# Gallus gallus CD81 Tetraspanin

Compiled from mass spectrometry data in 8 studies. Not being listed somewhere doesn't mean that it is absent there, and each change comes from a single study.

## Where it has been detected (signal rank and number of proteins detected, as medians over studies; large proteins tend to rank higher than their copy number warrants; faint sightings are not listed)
• brain	no. 1300 of 6300 (1 study)
• liver	no. 1700 of 5300 (1 study)
• DT40 cells	no. 3000 of 5100 (2 studies, 2800 to 3300)
• midbrain	no. 3700 of 5800 (1 study)
• chondrogenic micromass culture	no. 4100 of 5900 (1 study)

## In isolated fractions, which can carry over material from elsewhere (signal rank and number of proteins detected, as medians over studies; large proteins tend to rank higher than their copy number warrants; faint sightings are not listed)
• pectoralis major muscle, sarcoplasmic reticulum	no. 400 of 1700 (1 study)

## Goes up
• day 15 vs day 1 of chondrogenic culture, in chondrogenic micromass cultures from chicken embryonic limb bud chondroprogenitor cells: 3-fold (n=3)
• day 6 vs day 1 of chondrogenic culture, in chondrogenic micromass cultures from chicken embryonic limb bud chondroprogenitor cells: 2.9-fold (n=3)

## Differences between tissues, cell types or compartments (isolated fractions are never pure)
• migrasomes (collagen) vs cell body, in Gallus gallus embryo cells: 4.9-fold higher (n=3)